# Mus musculus Superoxide dismutase [Cu-Zn] (Sod1) (entries 1 to 209 of 629)

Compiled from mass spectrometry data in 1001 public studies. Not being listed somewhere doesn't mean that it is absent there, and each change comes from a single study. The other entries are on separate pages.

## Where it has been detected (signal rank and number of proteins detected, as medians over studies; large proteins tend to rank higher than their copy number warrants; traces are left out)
- GT1-7 cells [no. 10 of 3700 (1 study)]
- brain interstitial fluid [no. 4 of 510 (1 study)]
- orthotopic ovarian tumor [no. 6 of 930 (1 study)]
- splenic red pulp macrophages [no. 22 of 6400 (1 study)]
- bone marrow inflammatory monocytes [no. 25 of 6700 (1 study)]
- oocytes and preimplantation embryos [no. 20 of 2600 (1 study)]
- spermatocytes [no. 35 of 7000 (1 study)]
- kidney glomerulus [no. 42 of 8800 (1 study)]
- cerebral microvessels [no. 23 of 2300 (1 study)]
- peritoneal macrophages [no. 44 of 6800 (1 study)]
- peritoneal mast cells [no. 37 of 4700 (1 study)]
- CGR8 cells [no. 42 of 6000 (1 study)]
- adipose tissue [no. 44 of 6500 (1 study)]
- ear dermis [no. 25 of 2000 (1 study)]
- pelvis [no. 45 of 6100 (1 study)]
- pancreatic cancer cells [no. 49 of 7100 (1 study)]
- ovary [no. 50 of 6900 (2 studies, 37 to 62)]
- pancreatic islets [no. 45 of 5500 (7 studies, 28 to 170)]
- back skin dermis [no. 27 of 1900 (1 study)]
- forearm bone [no. 54 of 6400 (1 study)]
- cultured microglia [no. 57 of 7000 (1 study)]
- testis [no. 47 of 4800 (10 studies, middle half 40 to 110)]
- intestine [no. 54 of 6000 (4 studies, 32 to 390)]
- mast cells [no. 60 of 6600 (1 study)]
- kidney tubules [no. 60 of 6100 (2 studies, 57 to 62)]
- sperm [no. 50 of 4200 (3 studies, 45 to 430)]
- morula [no. 39 of 2400 (4 studies, 36 to 96)]
- subcutaneous white adipose tissue [no. 62 of 6100 (3 studies, 42 to 130)]
- 1-cell embryo [no. 36 of 2000 (2 studies, 33 to 39)]
- hepatoma cells [no. 79 of 8600 (1 study)]
- splenic marginal zone B cells [no. 61 of 4900 (1 study)]
- marginal zone B cells [no. 62 of 4900 (1 study)]
- liver sinusoidal endothelial cells [no. 72 of 6500 (1 study)]
- femur [no. 54 of 3700 (2 studies, 30 to 79)]
- liver [no. 59 of 4300 (97 studies, middle half 28 to 290)]
- brainstem [no. 66 of 5000 (2 studies, 19 to 110)]
- late 2-cell embryo [no. 69 of 5200 (2 studies, 66 to 72)]
- peripheral nerve [no. 52 of 2900 (1 study)]
- colonic mucus [no. 39 of 1500 (1 study)]
- small cell lung cancer cells [no. 76 of 5700 (1 study)]
- hepatocytes [no. 63 of 3900 (5 studies, 9 to 840)]
- Renca cells [no. 31 of 920 (1 study)]
- blastocyst [no. 66 of 4200 (5 studies, 53 to 160)]
- 2-cell embryo [no. 44 of 1800 (2 studies, 43 to 45)]
- 8-cell embryo [no. 46 of 1900 (4 studies, 34 to 100)]
- thymus [no. 96 of 7800 (3 studies, 65 to 99)]
- 4-cell embryo [no. 45 of 1700 (4 studies, 40 to 89)]
- lineage-negative bone marrow cells [no. 70 of 4000 (1 study)]
- brain endothelial cells [no. 63 of 3100 (7 studies, 43 to 210)]
- metaphase II oocytes [no. 47 of 1600 (1 study)]
- round spermatids [no. 91 of 6100 (2 studies, 70 to 110)]
- sciatic nerve [no. 86 of 5500 (6 studies, 60 to 1500)]
- MII oocytes [no. 72 of 3800 (4 studies, 54 to 80)]
- late 1-cell embryo [no. 85 of 5200 (2 studies, 69 to 100)]
- cortex [no. 59 of 2500 (5 studies, 42 to 230)]
- spleen [no. 95 of 6100 (13 studies, middle half 73 to 130)]
- cortico-hippocampal neurons [no. 76 of 3800 (1 study)]
- seminal vesicle fluid [no. 30 of 530 (2 studies, 17 to 42)]
- quadriceps muscle [no. 72 of 3100 (3 studies, 69 to 210)]
- cardiac endothelial cells [no. 60 of 2100 (1 study)]
- osteoclasts [no. 76 of 3400 (1 study)]
- epididymal white adipose tissue [no. 90 of 4800 (5 studies, 45 to 140)]
- dorsal root ganglion [no. 120 of 7900 (3 studies, 83 to 840)]
- prostate [no. 75 of 3100 (2 studies, 71 to 79)]
- jejunum [no. 92 of 4500 (4 studies, 16 to 480)]
- calvarial osteoblasts [no. 96 of 4800 (1 study)]
- bone marrow monocytes [no. 90 of 4100 (1 study)]
- pluripotent stem cells [no. 120 of 7000 (1 study)]
- EpH4 cells [no. 60 of 1800 (1 study)]
- middle cerebral artery [no. 47 of 1100 (1 study)]
- preMegE bone marrow progenitors [no. 94 of 4200 (1 study)]
- gonadal white adipocytes [no. 130 of 7600 (1 study)]
- calvaria [no. 99 of 4600 (1 study)]
- cerebrospinal fluid [no. 44 of 900 (8 studies, middle half 30 to 60)]
- bronchoalveolar lavage fluid [no. 48 of 1100 (3 studies, 29 to 88)]
- neural retina [no. 120 of 6200 (2 studies, 96 to 140)]
- germinal vesicle oocytes [no. 91 of 3800 (2 studies, 39 to 140)]
- reprogrammed hepatocytes [no. 93 of 3800 (1 study)]
- cochlea [no. 54 of 1300 (1 study)]
- seminal vesicle [no. 36 of 560 (1 study)]
- 3T3-L1 adipocytes [no. 83 of 3000 (1 study)]
- Hoxb8-derived macrophages [no. 110 of 5100 (2 studies, 80 to 140)]
- hypothalamus [no. 97 of 3900 (9 studies, middle half 57 to 130)]
- hematopoietic progenitor cells [no. 130 of 6600 (1 study)]
- cecal contents (microbial community with Mus musculus) [no. 67 of 1800 (1 study)]
- microglia [no. 120 of 5600 (10 studies, middle half 75 to 460)]
- blood basophils [no. 96 of 3700 (1 study)]
- gonadal white adipose tissue [no. 52 of 1000 (1 study)]
- embryonic cerebral cortex [no. 130 of 6200 (2 studies, 97 to 160)]
- Pfa1 cells [no. 100 of 4100 (1 study)]
- kidney [no. 120 of 4600 (29 studies, middle half 80 to 230)]
- C2C12 cells [no. 130 of 6100 (2 studies, 120 to 140)]
- oocytes [no. 77 of 2000 (7 studies, 10 to 1200)]
- CD4+ T cells [no. 130 of 6100 (9 studies, middle half 93 to 170)]
- full-grown oocytes [no. 98 of 3200 (2 studies, 27 to 170)]
- stomach [no. 150 of 7700 (3 studies, 140 to 770)]
- NCU10K cells [no. 100 of 3600 (1 study)]
- glomerular endothelial cells [no. 110 of 4000 (1 study)]
- peritoneal exudate cells [no. 120 of 4700 (1 study)]
- pancreatic epithelial cells [no. 130 of 5400 (1 study)]
- aorta [no. 110 of 3600 (5 studies, 48 to 170)]
- skin fibroblasts [no. 130 of 5400 (1 study)]
- glomeruli [no. 180 of 9700 (1 study)]
- cerebral cortex [no. 120 of 4400 (16 studies, middle half 86 to 250)]
- neural progenitor cells [no. 120 of 4600 (2 studies, 87 to 160)]
- corpus callosum [no. 130 of 5100 (2 studies)]
- bone marrow [no. 95 of 2600 (5 studies, 42 to 140)]
- NSC-34 cells [no. 150 of 6300 (1 study)]
- BMA3.1A7 cells [no. 140 of 5500 (1 study)]
- bEnd.3 cells [no. 140 of 5300 (2 studies, 50 to 220)]
- preCFU-E bone marrow progenitors [no. 120 of 4400 (1 study)]
- gastrocnemius muscle [no. 90 of 2300 (8 studies, middle half 76 to 130)]
- colon crypt stem cells [no. 76 of 1600 (1 study)]
- left ventricle [no. 130 of 4600 (7 studies, 72 to 810)]
- BV-2 cells [no. 150 of 6000 (5 studies, 84 to 510)]
- right ventricle [no. 140 of 4800 (4 studies, 75 to 690)]
- cortical projection neurons [no. 74 of 1400 (1 study)]
- intestinal dendritic cells [no. 47 of 580 (1 study)]
- cortical thymic epithelial cells [no. 110 of 2900 (1 study)]
- cancer-associated fibroblasts [no. 150 of 5500 (1 study)]
- cortical cultures [no. 130 of 4200 (1 study)]
- bone marrow-derived macrophages (Mus musculus with Mycobacterium avium) [no. 93 of 2100 (1 study)]
- podocytes [no. 150 of 5500 (2 studies, 37 to 260)]
- cortical cultures (Mus musculus with Human alphaherpesvirus 1) [no. 130 of 4100 (1 study)]
- T cells [no. 150 of 5100 (4 studies, 110 to 350)]
- soleus muscle [no. 120 of 3500 (8 studies, middle half 96 to 240)]
- RAW264.7 cells [no. 130 of 3800 (6 studies, 64 to 210)]
- naive CD8+ T cells [no. 140 of 4700 (2 studies, 140 to 150)]
- RIL-175 cells [no. 92 of 1900 (1 study)]
- bone marrow-derived macrophages [no. 130 of 3600 (13 studies, middle half 94 to 320)]
- cortical neurons [no. 150 of 4900 (9 studies, middle half 130 to 350)]
- urine [no. 48 of 500 (8 studies, middle half 27 to 68)]
- Hoxb8 progenitor cells [no. 150 of 4800 (1 study)]
- thoracic aorta [no. 190 of 7900 (1 study)]
- lung [no. 150 of 5000 (21 studies, middle half 69 to 300)]
- gonadal adipose tissue [no. 170 of 6400 (1 study)]
- intestinal crypts [no. 140 of 4100 (1 study)]
- sublingual gland [no. 140 of 3900 (1 study)]
- CD8+ T cells [no. 190 of 6500 (14 studies, middle half 100 to 900)]
- AML cells [no. 170 of 5600 (1 study)]
- neuroblastoma tumor [no. 210 of 8200 (2 studies, 150 to 270)]
- paw skin [no. 200 of 6900 (2 studies, 190 to 200)]
- immortalized bone marrow-derived macrophages [no. 160 of 4400 (5 studies, 88 to 310)]
- small intestine [no. 170 of 5200 (3 studies, 140 to 320)]
- spermatogonia [no. 180 of 5900 (2 studies, 37 to 330)]
- spinal cord [no. 140 of 3300 (6 studies, 32 to 540)]
- hippocampus [no. 150 of 4100 (49 studies, middle half 100 to 290)]
- MC3T3 cells [no. 53 of 480 (1 study)]
- intestinal organoids [no. 170 of 4600 (3 studies, 110 to 300)]
- C2C12 myotubes [no. 150 of 3700 (4 studies, 10 to 420)]
- Ba/F3 cells [no. 180 of 4900 (3 studies, 160 to 480)]
- cecum [no. 160 of 4200 (1 study)]
- colon absorptive progenitor cells [no. 100 of 1600 (1 study)]
- IMG microglial cells [no. 220 of 7700 (2 studies, 200 to 250)]
- bone marrow pro/pre-B cells [no. 160 of 4200 (1 study)]
- E0771 cells [no. 200 of 6000 (1 study)]
- LM3 cells [no. 200 of 5800 (1 study)]
- glomerulus [no. 170 of 4200 (5 studies, 26 to 630)]
- embryonic stem cells [no. 180 of 4900 (26 studies, middle half 110 to 360)]
- C2C12 myoblasts [no. 110 of 1700 (1 study)]
- motor cortex [no. 120 of 2100 (1 study)]
- lung endothelial cells [no. 80 of 900 (1 study)]
- granulosa cells [no. 150 of 3200 (1 study)]
- Paneth cells (Mus musculus with Salmonella enterica) [no. 180 of 4600 (1 study)]
- intestinal epithelial cells [no. 230 of 7300 (1 study)]
- Neuro-2a cells [no. 200 of 5200 (4 studies, 79 to 310)]
- saliva [no. 140 of 2700 (1 study)]
- heart left ventricle [no. 140 of 2500 (8 studies, middle half 130 to 660)]
- RAW264.7 cells (Mus musculus with Streptococcus suis) [no. 150 of 2800 (1 study)]
- posterior presomitic mesoderm [no. 240 of 7400 (1 study)]
- primary myoblasts [no. 200 of 5000 (2 studies, 32 to 370)]
- somites [no. 240 of 7500 (1 study)]
- circle of Willis [no. 180 of 4000 (1 study)]
- Paneth cells [no. 200 of 4600 (1 study)]
- small mesenteric artery [no. 95 of 1100 (1 study)]
- natural killer cells [no. 200 of 4600 (2 studies, 140 to 250)]
- olfactory bulb [no. 180 of 3600 (3 studies, 150 to 920)]
- cytotoxic T cells [no. 240 of 6600 (5 studies, 160 to 240)]
- suprachiasmatic nucleus [no. 110 of 1500 (1 study)]
- extensor digitorum longus muscle [no. 170 of 3400 (2 studies, 100 to 240)]
- MPC3 cells [no. 150 of 2500 (1 study)]
- tibialis anterior muscle [no. 130 of 1900 (4 studies, 80 to 280)]
- colon secretory progenitor cells [no. 100 of 1100 (1 study)]
- skeletal muscle [no. 160 of 3000 (18 studies, middle half 100 to 230)]
- gastruloids [no. 220 of 5000 (1 study)]
- alveolar macrophages [no. 190 of 4000 (1 study)]
- colon tuft cells [no. 89 of 830 (1 study)]
- ventral mesencephalon [no. 120 of 1500 (1 study)]
- medial forebrain bundle [no. 120 of 1500 (1 study)]
- brain [no. 210 of 4400 (45 studies, middle half 120 to 530)]
- cerebellum [no. 190 of 3500 (12 studies, middle half 130 to 720)]
- anterior presomitic mesoderm [no. 280 of 7500 (1 study)]
- inhibitory forebrain neurons [no. 200 of 3800 (1 study)]
- Hepa 1-6 cells [no. 260 of 6100 (2 studies, 77 to 450)]
- primary neurons [no. 240 of 5000 (2 studies, 120 to 360)]
- colon [no. 200 of 3400 (11 studies, middle half 140 to 290)]
- macrophages [no. 250 of 5500 (2 studies, 180 to 330)]
- muscle-tendon junction [no. 200 of 3400 (1 study)]
- spleen B cells [no. 260 of 5900 (2 studies, 180 to 340)]
- visceral adipose tissue [no. 280 of 6300 (2 studies, 260 to 290)]
- retinal progenitor cells [no. 240 of 4700 (1 study)]
- embryonic fibroblasts [no. 250 of 5000 (25 studies, middle half 130 to 540)]
- nucleus accumbens [no. 150 of 1700 (4 studies, 100 to 290)]
- Hoxb8-derived neutrophils [no. 220 of 3900 (1 study)]
- heart infarct border zone [no. 190 of 2900 (1 study)]
- pancreatic cancer organoids [no. 250 of 5100 (1 study)]
- preosteoclasts [no. 260 of 5600 (1 study)]
- skin [no. 180 of 2600 (4 studies, 130 to 280)]
- prefrontal cortex [no. 270 of 5600 (4 studies, 140 to 1100)]